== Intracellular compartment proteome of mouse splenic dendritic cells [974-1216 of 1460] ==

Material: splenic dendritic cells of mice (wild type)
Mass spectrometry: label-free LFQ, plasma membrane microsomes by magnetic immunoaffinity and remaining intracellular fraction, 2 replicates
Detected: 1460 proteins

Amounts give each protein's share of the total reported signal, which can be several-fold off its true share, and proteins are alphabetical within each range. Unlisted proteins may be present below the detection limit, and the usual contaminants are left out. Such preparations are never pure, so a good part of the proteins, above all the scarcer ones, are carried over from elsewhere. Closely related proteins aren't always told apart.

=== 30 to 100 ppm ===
Iron-sulfur clusters transporter ABCB7, mitochondrial (Abcb7): known location: mitochondrion; ATP-binding cassette sub-family D member 3 (Abcd3): known location: peroxisome; Isobutyryl-CoA dehydrogenase, mitochondrial (Acad8): known location: mitochondrion; Short/branched chain specific acyl-CoA dehydrogenase, mitochondrial (Acadsb): known location: mitochondrion; Acyl-CoA-binding domain-containing protein 5 (Acbd5): known location: peroxisome; Apoptotic chromatin condensation inducer in the nucleus (Acin1): known location: nucleus and nucleoplasm; ATP-citrate synthase (Acly): known location: cytoplasm and cytosol; Mitochondrial inner membrane m-AAA protease component AFG3L2 (Afg3l2): known location: mitochondrion; 1-acyl-sn-glycerol-3-phosphate acyltransferase delta (Agpat4): known location: endoplasmic reticulum; A-kinase anchor protein 13 (Akap13): known location: cytoplasm and cytosol; Delta-1-pyrroline-5-carboxylate dehydrogenase, mitochondrial (Aldh4a1): known location: mitochondrion; Dolichyl pyrophosphate Glc1Man9GlcNAc2 alpha-1,3-glucosyltransferase (Alg8): known location: endoplasmic reticulum; Ankyrin repeat and LEM domain-containing protein 2 (Ankle2): known location: endoplasmic reticulum; Anthrax toxin receptor 2 (Antxr2): known location: membrane; Annexin A1 (Anxa1): known location: nucleus and cytoplasm; Annexin A5 (Anxa5); DNA dC->dU-editing enzyme APOBEC-3 (Apobec3): known location: cytoplasm; MICOS complex subunit Mic26 (Apoo): known location: mitochondrion and endoplasmic reticulum; Rho GTPase-activating protein 30 (Arhgap30): known location: cytoplasmic vesicle; Rho guanine nucleotide exchange factor 6 (Arhgef6): known location: cell projection and lamellipodium.
Aspartyl/asparaginyl beta-hydroxylase (Asph): known location: endoplasmic reticulum and sarcoplasmic reticulum membrane; Plasma membrane calcium-transporting ATPase 1 (Atp2b1): known location: cell membrane and basolateral cell membrane; V-type proton ATPase subunit B, brain isoform (Atp6v1b2): known location: apical cell membrane and melanosome; V-type proton ATPase subunit F (Atp6v1f): known location: cytoplasmic vesicle and secretory vesicle; V-type proton ATPase subunit G 1 (Atp6v1g1): known location: apical cell membrane; Apoptosis regulator BAX (Bax): known location: mitochondrion and cytoplasm; Pre-mRNA-splicing factor SPF27 (Bcas2): known location: nucleus and nucleolus; Bcl-2-like protein 13 (Bcl2l13): known location: mitochondrion; Bcl-2-associated transcription factor 1 (Bclaf1): known location: cytoplasm and nucleus; Serine hydrolase BPHL (Bphl): known location: mitochondrion; Mitotic checkpoint protein BUB3 (Bub3): known location: nucleus and chromosome; Calcium homeostasis modulator protein 2 (Calhm2): known location: cell membrane; Cathelicidin antimicrobial peptide (Camp): known location: secreted and vesicle; CD9 antigen (Cd9): known location: cell membrane and membrane; CUGBP Elav-like family member 2 (Celf2): known location: nucleus and cytoplasm; Charged multivesicular body protein 6 (Chmp6): known location: endomembrane system and endosome membrane; Chloride channel CLIC-like protein 1 (Clcc1): known location: endoplasmic reticulum; C-type lectin domain family 12 member A (Clec12a): known location: cell membrane; Chloride intracellular channel protein 1 (Clic1): known location: nucleus and cytoplasm; N-acylneuraminate cytidylyltransferase (Cmas): known location: nucleus.
Protein canopy homolog 4 (Cnpy4): known location: secreted; Coatomer subunit epsilon (Cope): known location: cytoplasm and Golgi; Coronin-1B (Coro1b): known location: cytoplasm and cytoskeleton; Cytoplasmic FMR1-interacting protein 2 (Cyfip2): known location: cytoplasm and nucleus; Lanosterol 14-alpha demethylase (Cyp51a1): known location: endoplasmic reticulum and microsome membrane; Small ribosomal subunit protein mS29 (Dap3): known location: mitochondrion; Dynactin subunit 1 (Dctn1): known location: cytoplasm and cytoskeleton; Probable ATP-dependent RNA helicase DDX46 (Ddx46): known location: nucleus and cajal body; Deoxyribose-phosphate aldolase (Dera): known location: cytoplasm and cytoplasmic granule; Derlin-1 (Derl1): known location: endoplasmic reticulum; D-glutamate cyclase, mitochondrial (Dglucy): known location: mitochondrion; Diablo IAP-binding mitochondrial protein (Diablo): known location: mitochondrion and cytoplasm; DnaJ homolog subfamily A member 3, mitochondrial (Dnaja3): known location: mitochondrion and cytoplasm; DnaJ homolog subfamily C member 10 (Dnajc10): known location: endoplasmic reticulum; DnaJ homolog subfamily C member 11 (Dnajc11): known location: mitochondrion; DnaJ homolog subfamily C member 5 (Dnajc5): known location: cytoplasm and cytosol; Dihydropyrimidinase-related protein 2 (Dpysl2): known location: cytoplasm and cytosol; Endothelin-converting enzyme 1 (Ece1): known location: cell membrane; Selenocysteine-specific elongation factor (Eefsec): known location: cytoplasm and nucleus; EH domain-containing protein 4 (Ehd4): known location: early endosome membrane and recycling endosome membrane.
Eukaryotic translation initiation factor 3 subunit G (Eif3g): known location: cytoplasm and nucleus; Eukaryotic translation initiation factor 3 subunit M (Eif3m): known location: cytoplasm; ER membrane protein complex subunit 4 (Emc4): known location: endoplasmic reticulum; Emerin (Emd): known location: nucleus; Alpha-enolase (Eno1): known location: cytoplasm and cell membrane; Bis(5'-adenosyl)-triphosphatase enpp4 (Enpp4): known location: cell membrane; Band 4.1-like protein 2 (Epb41l2): known location: cytoplasm and cytoskeleton; Endoplasmic reticulum-Golgi intermediate compartment protein 1 (Ergic1): known location: endoplasmic reticulum and Golgi; High affinity immunoglobulin epsilon receptor subunit gamma (Fcer1g): known location: cell membrane; Flotillin-1 (Flot1): known location: cell membrane and endosome; Flotillin-2 (Flot2): known location: cell membrane and membrane; Polypeptide N-acetylgalactosaminyltransferase 2 (Galnt2): known location: Golgi and secreted; N-acetylgalactosaminyltransferase 7 (Galnt7): known location: Golgi; Lysosomal acid glucosylceramidase (Gba1): known location: lysosome; Germinal center-associated signaling and motility protein (Gcsam): known location: cytoplasm and cell membrane; Guanine nucleotide-binding protein G(i) subunit alpha-3 (Gnai3): known location: cytoplasm and cell membrane; Guanine nucleotide-binding protein G(s) subunit alpha isoforms XLas (Gnas): known location: cell membrane and apical cell membrane; Guanine nucleotide-binding protein G(I)/G(S)/G(O) subunit gamma-12 (Gng12): known location: cell membrane; Golgin subfamily A member 2 (Golga2): known location: Golgi and endoplasmic reticulum; GRAM domain-containing protein 4 (Gramd4): known location: mitochondrion and endoplasmic reticulum.
Progranulin (Grn): known location: secreted and lysosome; Glutathione S-transferase kappa 1 (Gstk1): known location: mitochondrion; General transcription factor 3C polypeptide 1 (Gtf3c1): known location: nucleus; GTP-binding protein 4 (Gtpbp4): known location: nucleus and nucleolus; H-2 class I histocompatibility antigen, D-37 alpha chain (H2-T23): known location: membrane; Very-long-chain (3R)-3-hydroxyacyl-CoA dehydratase 3 (Hacd3): known location: endoplasmic reticulum; Hydroxyacyl-coenzyme A dehydrogenase, mitochondrial (Hadh): known location: mitochondrion and nucleus; Holocytochrome c-type synthase (Hccs): known location: mitochondrion and membrane; Histone deacetylase 1 (Hdac1): known location: nucleus; Huntingtin-interacting protein 1 (Hip1): known location: cytoplasm and nucleus; Heterogeneous nuclear ribonucleoprotein D-like (Hnrnpdl): known location: nucleus and cytoplasm; Heat shock 70 kDa protein 4 (Hspa4): known location: cytoplasm; Immediate early response 3-interacting protein 1 (Ier3ip1): known location: endoplasmic reticulum; Interferon gamma receptor 1 (Ifngr1): known location: cell membrane; Interleukin enhancer-binding factor 3 (Ilf3): known location: nucleus and nucleolus; 2-hydroxyacyl-CoA lyase 2 (Ilvbl): known location: endoplasmic reticulum; Phosphatidylinositol 3,4,5-trisphosphate 5-phosphatase 1 (Inpp5d): known location: cytoplasm and cell membrane; Importin-5 (Ipo5): known location: cytoplasm and nucleus; Interferon regulatory factor 8 (Irf8): known location: nucleus and cytoplasm; Iron-sulfur cluster assembly 2 homolog, mitochondrial (Isca2): known location: mitochondrion.
Integrin alpha-D (Itgad): known location: membrane; KH domain-containing, RNA-binding, signal transduction-associated protein 1 (Khdrbs1): known location: nucleus and cytoplasm; Ragulator complex protein LAMTOR5 (Lamtor5): known location: lysosome and cytoplasm; La-related protein 1 (Larp1): known location: cytoplasm and cytoplasmic granule; Galectin-3-binding protein (Lgals3bp): known location: secreted and extracellular space; Galectin-9 (Lgals9): known location: cytoplasm and nucleus; Legumain (Lgmn): known location: lysosome; Lysophospholipid acyltransferase 5 (Lpcat3): known location: endoplasmic reticulum; Lysophospholipid acyltransferase LPCAT4 (Lpcat4): known location: endoplasmic reticulum; Leucine-rich repeat flightless-interacting protein 1 (Lrrfip1): known location: nucleus and cytoplasm; Lactotransferrin (Ltf): known location: secreted and cytoplasmic granule; Putative RNA-binding protein Luc7-like 2 (Luc7l2): known location: nucleus and nucleoplasm; m-AAA protease-interacting protein 1, mitochondrial (Maip1): known location: mitochondrion; Mitochondrial antiviral-signaling protein (Mavs): known location: mitochondrion and peroxisome; Methylcrotonoyl-CoA carboxylase subunit alpha, mitochondrial (Mccc1): known location: mitochondrion; DNA replication licensing factor MCM2 (Mcm2): known location: nucleus and chromosome; Major facilitator superfamily domain-containing protein 10 (Mfsd10): known location: nucleus and cell membrane; Alpha-1,3-mannosyl-glycoprotein 2-beta-N-acetylglucosaminyltransferase (Mgat1): known location: Golgi and cytoplasm; Alpha-1,6-mannosyl-glycoprotein 2-beta-N-acetylglucosaminyltransferase (Mgat2): known location: Golgi; MICOS complex subunit MIC13 (Micos13): known location: mitochondrion.
Protein MIX23 (Mix23); Large ribosomal subunit protein uL22m (Mrpl22): known location: mitochondrion; Large ribosomal subunit protein mL37 (Mrpl37): known location: mitochondrion; Large ribosomal subunit protein mL41 (Mrpl41): known location: mitochondrion; Small ribosomal subunit protein bS21m (Mrps21): known location: mitochondrion; Small ribosomal subunit protein mS22 (Mrps22): known location: mitochondrion; Small ribosomal subunit protein mS27 (Mrps27): known location: cytoplasm and mitochondrion; Metastasis-associated protein MTA2 (Mta2): known location: nucleus; 5-formyltetrahydrofolate cyclo-ligase (Mthfs): known location: cytoplasm; NADH-ubiquinone oxidoreductase chain 5 (Mtnd5): known location: mitochondrion; E3 ubiquitin-protein ligase MYCBP2 (Mycbp2): known location: nucleus and cell projection; Myeloid-derived growth factor (Mydgf): known location: secreted and endoplasmic reticulum; Unconventional myosin-IXb (Myo9b): known location: cytoplasm and cell cortex; Nucleosome assembly protein 1-like 1 (Nap1l1): known location: nucleus and cytoplasm; NAD(P)H-hydrate epimerase (Naxe): known location: mitochondrion and secreted; Nck-associated protein 1-like (Nckap1l): known location: membrane and cytoplasm; NADH dehydrogenase [ubiquinone] 1 alpha subcomplex subunit 3 (Ndufa3): known location: mitochondrion; NADH dehydrogenase [ubiquinone] 1 beta subcomplex subunit 1 (Ndufb1): known location: mitochondrion; NADH dehydrogenase [ubiquinone] 1 beta subcomplex subunit 4 (Ndufb4): known location: mitochondrion; NADH dehydrogenase [ubiquinone] 1 beta subcomplex subunit 6 (Ndufb6): known location: mitochondrion.
NADH dehydrogenase [ubiquinone] 1 subunit C2 (Ndufc2): known location: mitochondrion; GTPase NRas (Nras): known location: cell membrane and Golgi; Nuclear pore complex protein Nup93 (Nup93): known location: nucleus and nuclear pore complex; Nuclear pore complex protein Nup98-Nup96 (Nup98): known location: nucleus and nuclear pore complex; 3-oxoacyl-[acyl-carrier-protein] synthase, mitochondrial (Oxsm): known location: mitochondrion; Ig gamma-2A chain C region secreted form (P01864): known location: secreted; MLV-related proviral Env polyprotein (P10404): known location: virion membrane and cell membrane; Programmed cell death 6-interacting protein (Pdcd6ip): known location: cytoplasm and cytosol; Proline-, glutamic acid- and leucine-rich protein 1 (Pelp1): known location: nucleus and nucleolus; ATP-dependent 6-phosphofructokinase, platelet type (Pfkp): known location: cytoplasm; Membrane-associated progesterone receptor component 1 (Pgrmc1): known location: microsome membrane and endoplasmic reticulum; GPI-anchor transamidase (Pigk): known location: endoplasmic reticulum; GPI-anchor transamidase component PIGU (Pigu): known location: endoplasmic reticulum; Paired immunoglobulin-like receptor B (Pirb): known location: cell membrane; Pleckstrin homology domain-containing family O member 1 (Plekho1): known location: cell membrane and nucleus; Pyridoxal phosphate homeostasis protein (Plpbp); Pleiotropic regulator 1 (Plrg1): known location: nucleus; Protein PML (Pml): known location: nucleus and nucleoplasm; Pinin (Pnn): known location: nucleus and cell junction; DNA-directed RNA polymerase II subunit RPB2 (Polr2b): known location: nucleus.
Protoporphyrinogen oxidase (Ppox): known location: mitochondrion; PRA1 family protein 2 (Praf2): known location: endosome membrane; Protein kinase C delta type (Prkcd): known location: cytoplasm and perinuclear region; U4/U6 small nuclear ribonucleoprotein Prp4 (Prpf4): known location: nucleus; Ribose-phosphate pyrophosphokinase 2 (Prps2); 26S proteasome non-ATPase regulatory subunit 4 (Psmd4); 26S proteasome non-ATPase regulatory subunit 6 (Psmd6); 26S proteasome non-ATPase regulatory subunit 8 (Psmd8); Proteasome activator complex subunit 1 (Psme1); Proteasome activator complex subunit 2 (Psme2); Polypyrimidine tract-binding protein 3 (Ptbp3); Tyrosine-protein phosphatase non-receptor type 6 (Ptpn6): known location: cytoplasm and nucleus; Rab11 family-interacting protein 1 (Rab11fip1): known location: recycling endosome and cytoplasmic vesicle; Ras-related protein Rab-31 (Rab31/Rab22a): known location: early endosome and Golgi; Ras-related protein Rab-3D (Rab3d): known location: cell membrane; Ras-related protein Ral-A (Rala): known location: cell membrane and cleavage furrow; Regulator of chromosome condensation (Rcc1): known location: nucleus and chromosome; Retinol dehydrogenase 11 (Rdh11): known location: endoplasmic reticulum; Protein XRP2 (Rp2): known location: cell membrane and cell projection; RNA 3'-terminal phosphate cyclase (RtcA): known location: nucleus and nucleoplasm.
RNA-splicing ligase RtcB homolog (Rtcb): known location: nucleus and cytoplasm; Myotubularin-related protein 5 (Sbf1): known location: cytoplasm and perinuclear region; Lysosome membrane protein 2 (Scarb2): known location: lysosome; Succinate dehydrogenase cytochrome b560 subunit, mitochondrial (Sdhc): known location: mitochondrion; Protein transport protein Sec61 subunit gamma (Sec61g): known location: endoplasmic reticulum; Selenoprotein S (Selenos): known location: endoplasmic reticulum and cytoplasm; Sphingosine-1-phosphate phosphatase 1 (Sgpp1): known location: endoplasmic reticulum and cell membrane; Tyrosine-protein phosphatase non-receptor type substrate 1 (Sirpa): known location: membrane; Tricarboxylate transport protein, mitochondrial (Slc25a1): known location: mitochondrion; SWI/SNF complex subunit SMARCC2 (Smarcc2): known location: nucleus; Structural maintenance of chromosomes flexible hinge domain-containing protein 1 (Smchd1): known location: chromosome; U2 small nuclear ribonucleoprotein B'' (Snrpb2): known location: nucleus; NHP2-like protein 1 (Snu13): known location: nucleus and nucleolus; Sterol O-acyltransferase 1 (Soat1): known location: endoplasmic reticulum; Nuclear autoantigen Sp-100 (Sp100): known location: nucleus and pml body; Sp110 nuclear body protein (Sp110): known location: nucleus; Leukosialin (Spn): known location: membrane and cell projection; Polyprenal reductase (Srd5a3): known location: endoplasmic reticulum; Serine/arginine-rich splicing factor 3 (Srsf3): known location: nucleus and cytoplasm; Single-stranded DNA-binding protein, mitochondrial (Ssbp1): known location: mitochondrion.
Signal transducer and activator of transcription 3 (Stat3): known location: cytoplasm and nucleus; Steryl-sulfatase (Sts): known location: microsome membrane and endoplasmic reticulum; Syntaxin-16 (Stx16): known location: Golgi; Syntaxin-6 (Stx6): known location: Golgi and recycling endosome membrane; Activated RNA polymerase II transcriptional coactivator p15 (Sub1): known location: nucleus; Transgelin-2 (Tagln2); Tapasin-related protein (Tapbpl): known location: cell membrane and endoplasmic reticulum; Transducin beta-like protein 2 (Tbl2); Thromboxane-A synthase (Tbxas1): known location: endoplasmic reticulum; Serotransferrin (Tf): known location: secreted; THO complex subunit 2 (Thoc2): known location: nucleus and cytoplasm; Mitochondrial import inner membrane translocase subunit Tim17-B (Timm17b): known location: mitochondrion; Transmembrane protein 214 (Tmem214): known location: endoplasmic reticulum; Transmembrane protein 87A (Tmem87a): known location: cell membrane and Golgi; Thioredoxin-related transmembrane protein 2 (Tmx2): known location: endoplasmic reticulum and mitochondrion; Mitochondrial import receptor subunit TOM20 homolog (Tomm20): known location: mitochondrion; DNA topoisomerase 2-beta (Top2b): known location: nucleus and nucleolus; Tumor protein D52 (Tpd52); E3 ubiquitin/ISG15 ligase TRIM25 (Trim25): known location: cytoplasm and stress granule; Tubulin alpha-1C chain (Tuba1c): known location: cytoplasm and cytoskeleton.
Splicing factor U2AF 26 kDa subunit (U2af1l4/U2af1): known location: nucleus and cytoplasm; Ubiquitin-conjugating enzyme E2 N (Ube2n): known location: nucleus and cytoplasm; E3 ubiquitin-protein ligase UBR4 (Ubr4): known location: cytoplasm and cytoskeleton; Ubiquitin carboxyl-terminal hydrolase 39 (Usp39): known location: nucleus; Protein VAC14 homolog (Vac14): known location: endosome membrane and microsome membrane; Actin-binding protein WASF2 (Wasf2): known location: cytoplasm and cytoskeleton; WD repeat-containing protein 1 (Wdr1): known location: cytoplasm and cytoskeleton; WD repeat-containing protein 18 (Wdr18): known location: nucleus and nucleolus; Exportin-1 (Xpo1): known location: cytoplasm and nucleus; Protein YIPF3 (Yipf3): known location: cell membrane and Golgi; 14-3-3 protein eta (Ywhah): known location: cytoplasm; 14-3-3 protein theta (Ywhaq): known location: cytoplasm; Palmitoyltransferase ZDHHC13 (Zdhhc13): known location: Golgi and cytoplasmic vesicle membrane.

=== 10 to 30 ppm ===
COX assembly mitochondrial protein homolog (Cmc1): known location: mitochondrion; Eukaryotic translation initiation factor 3 subunit I (Eif3i): known location: cytoplasm; DNA replication licensing factor MCM5 (Mcm5): known location: nucleus and chromosome; Serine/threonine-protein kinase mTOR (Mtor): known location: lysosome and endoplasmic reticulum; Transcriptional activator protein Pur-alpha (Pura): known location: nucleus; Regulator of microtubule dynamics protein 1 (Rmdn1): known location: cytoplasm and cytoskeleton; U4/U6.U5 tri-snRNP-associated protein 1 (Sart1): known location: nucleus; Protein SET (Set): known location: cytoplasm and cytosol; Thyroid hormone receptor-associated protein 3 (Thrap3): known location: nucleus and nucleoplasm; Mitochondrial import inner membrane translocase subunit Tim23 (Timm23): known location: mitochondrion.